# Carboxymethyllysine

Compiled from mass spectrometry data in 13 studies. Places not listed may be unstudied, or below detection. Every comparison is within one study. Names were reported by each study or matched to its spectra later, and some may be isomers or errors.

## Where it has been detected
  gastrocnemius muscle (Mus musculus): 4 studies
  blood plasma (Mus musculus): 2 studies
  liver (Mus musculus): 2 studies
  whole animal (Caenorhabditis elegans): 1 study
  latex (Hevea brasiliensis): 1 study
  IMR-90 cells (Homo sapiens): 1 study
  small intestine contents (Mus musculus): 1 study
  feces (microbial community with Mus musculus): 1 study

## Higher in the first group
  gastrocnemius muscle of male C57BL/6J mice; aged (28 months) vs young (8 weeks): 4.8× (n=5)
  gastrocnemius muscle of 4-month-old male muscle-specific FoxO1,3,4 triple-knockout mice vs gastrocnemius muscle of 4-month-old male FoxO1,3,4flox/flox mice; FoxO1,3,4 muscle knockout vs FoxO1,3,4flox/flox, both not immobilized: 2.4× (n=4)

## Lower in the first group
  gastrocnemius muscle of 11-week-old male C57BL/6J mice; 7 days hindlimb immobilization vs control: 1.8× (n=4)
  gastrocnemius muscle of 11-week-old male C57BL/6J mice; FoxO1 transgenic vs wild type: 5.4× (n=4)